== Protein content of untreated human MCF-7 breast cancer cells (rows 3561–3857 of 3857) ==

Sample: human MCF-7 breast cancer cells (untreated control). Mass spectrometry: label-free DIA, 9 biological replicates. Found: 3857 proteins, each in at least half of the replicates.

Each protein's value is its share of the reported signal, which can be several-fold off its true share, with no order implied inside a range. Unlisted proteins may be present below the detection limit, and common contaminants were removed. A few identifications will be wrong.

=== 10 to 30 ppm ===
- ABCB7
- AFG2A
- AGFG2
- ALG1
- ANKMY2
- ARHGEF2
- ARHGEF28
- ATP2C1
- BCL9L
- BDH2
- BICD2
- BTAF1
- CCDC9
- CIT
- CLASP2
- DOHH
- ENPP1
- EPB41L1
- ERCC3
- FAM114A1
- FRYL
- GABARAPL2
- GABPA
- GLUL
- GOLIM4
- GOLM1
- GSTM2
- HS2ST1
- IMPA1
- INTS7
- IPO8
- ISY1
- ITGA6
- KIF20A
- KNTC1
- KRI1
- KYAT3
- LGMN
- MACROH2A1
- MAP4K5
- MAP7D1
- MED29
- MIA3
- MMP14
- MTMR14
- MXRA7
- NAA30
- NAE1
- NCAM2
- NDC80
- NEDD1
- NLE1
- P3H1
- PI4KB
- PPP1R9B
- PPP4R1
- PROCR
- PRRC2B
- PUM2
- QSOX1
- RAB8B
- RANBP10
- RETSAT
- RP2
- RRAGC
- RRP9
- SEPTIN10
- SLAIN2
- SLC35A1
- SMAD3
- SNX4
- SNX8
- TBC1D17
- TMEM38B
- TMX3
- TPX2
- TRAPPC12
- TRMT6
- TUBGCP3
- TXLNG
- TXN2
- UBE4B
- VPS18
- WDR12
- WDR45B
- WTAP
- ZFYVE16
- ZNF217

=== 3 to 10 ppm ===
- AAK1
- AARSD1
- ACAD8
- ADGRF5
- AFAP1
- AHR
- AIG1
- AKAP13
- ALDH2
- ALG9
- AMFR
- ANAPC10
- APLP2
- APPBP2
- ARAP1
- ARHGAP12
- ARHGAP18
- ARHGAP29
- ARHGAP5
- ARHGEF18
- ARMCX1
- ASAP1
- ASPH
- ATP2B4
- BAG2
- BCL10
- BCL2
- BIN3
- CBL
- CD74
- CD82
- CDC16
- CDCP1
- CDKAL1
- CDKN2AIP
- CKAP2
- COASY
- CRYZL1
- CTSC
- CTSZ
- DEGS1
- DIS3L2
- DNMBP
- DNPH1
- DOCK9
- DPH5
- DST
- DUSP12
- DVL2
- DYNLT1
- EFEMP1
- EHBP1
- EHBP1L1
- EIF4G3
- ELMO2
- ELOVL5
- ENPP4
- ERBIN
- FAT1
- FBXO7
- FHL2
- FHL3
- FNDC3B
- GALNT1
- GBP1
- GNE
- GOSR1
- GPN3
- GPX1
- GTF2B
- GTPBP1
- H6PD
- HDAC6
- HNMT
- HOMER3
- HSD17B11
- HSPA13
- HTRA1
- ICAM1
- ICMT
- IGFBP4
- IRF2BP1
- ITCH
- JUND
- KIF3A
- LAMC1
- LDHB
- LIMD1
- LIPA
- LOXL2
- LPXN
- LRRC8A
- LUZP1
- LYRM4
- LZTFL1
- MAFF
- MAP1B
- MAP4K4
- MAP7D3
- MAPRE2
- METTL14
- MFF
- MFN2
- MIA2
- MPRIP
- MSRA
- MTOR
- MTR
- MYO18A
- NDRG1
- NECAP2
- NEK9
- NES
- NIT1
- NMES1
- NNMT
- NOL6
- NOTCH2
- NSMCE2
- NT5DC3
- NUB1
- OCRL
- OPTN
- OSBPL11
- OTUD4
- PANK4
- PATL1
- PHLDA1
- PI4K2A
- PIGK
- PKMYT1
- PKN1
- PLOD1
- PM20D2
- PNPLA6
- POGLUT3
- POLD2
- PPM1F
- PPP1R18
- PRNP
- PSMB8
- PTK7
- PTPN12
- PTX3
- PVR
- PXDN
- QSOX2
- RAB23
- RAB34
- RAPH1
- RBM47
- RBM5
- RBPJ
- RETREG3
- RIF1
- RILPL1
- RIPOR1
- RNF214
- S100A4
- SAAL1
- SCAF11
- SDHC
- SDHD
- SERPINB9
- SH3KBP1
- SIPA1L1
- SLC39A7
- SLC9A6
- SLFN5
- SMARCAD1
- SOAT1
- SPECC1L
- STAG2
- STAMBPL1
- STIM1
- SUN2
- TBC1D13
- TFIP11
- TGFB2
- THBD
- TIMM8B
- TJAP1
- TMF1
- TNIP1
- TNS3
- TP53
- TRIOBP
- TRIP12
- TSPAN14
- TSPAN6
- TUBGCP2
- TYSND1
- UACA
- UAP1
- UBR2
- USP19
- USP24
- UTRN
- VPS37B
- WAPL
- WDFY1
- WDR36
- WDR6
- WDR70
- XIAP
- ZFAND1
- ZFP91

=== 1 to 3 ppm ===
- AGPAT1
- RFTN1